Title: Arabidopsis thaliana Polyadenylate-binding protein 2 (PAB2)

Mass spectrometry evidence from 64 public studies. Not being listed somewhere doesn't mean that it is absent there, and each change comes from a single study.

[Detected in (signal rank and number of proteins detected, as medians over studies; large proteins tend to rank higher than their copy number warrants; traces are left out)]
mature pollen [rank 260 of 3700 (1 study)]
embryo [rank 290 of 1900 (1 study)]
leaf epidermis [rank 410 of 3700 (1 study)]
leaf epidermis (Arabidopsis thaliana with Fusarium graminearum) [rank 400 of 3600 (1 study)]
seed [rank 470 of 4600 (2 studies, 380 to 560)]
seedling [rank 550 of 3800 (20 studies, middle half 410 to 710)]
leaf [rank 520 of 2500 (13 studies, middle half 470 to 1000)]
cell suspension culture [rank 740 of 4800 (1 study)]
shoot [rank 720 of 4400 (5 studies, 510 to 1400)]
rosette [rank 650 of 3100 (4 studies, 580 to 1100)]
whole plant [rank 810 of 4600 (5 studies, 610 to 1200)]
root [rank 840 of 4800 (7 studies, 200 to 1200)]
cultured cells [rank 970 of 3500 (3 studies, 580 to 1400)]
seedling (Arabidopsis thaliana with Actinacidiphila cocklensis) [rank 960 of 2400 (1 study)]
seedling (Arabidopsis thaliana with Actinacidiphila bryophytorum) [rank 1000 of 2400 (1 study)]

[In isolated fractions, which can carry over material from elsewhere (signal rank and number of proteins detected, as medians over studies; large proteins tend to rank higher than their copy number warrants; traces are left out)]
root, plasma membrane [rank 570 of 4800 (1 study)]
chloroplasts [rank 580 of 3700 (1 study)]
leaf, membranes [rank 500 of 2600 (1 study)]
cell suspension culture, soluble fraction [rank 960 of 6000 (1 study)]
leaf, cell wall [rank 600 of 2300 (1 study)]
inflorescence, nuclei-enriched extract [rank 730 of 3200 (1 study)]
seed, monosomes [rank 1400 of 6300 (1 study)]
seed, polysomes [rank 1500 of 6400 (1 study)]

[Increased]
seeds of Arabidopsis thaliana Col-0; 26 h vs 6 h after imbibition: 2x (n=3)

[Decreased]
Arabidopsis thaliana Col-0 plants; carbon starvation vs control with carbon: 1.5x (n=4)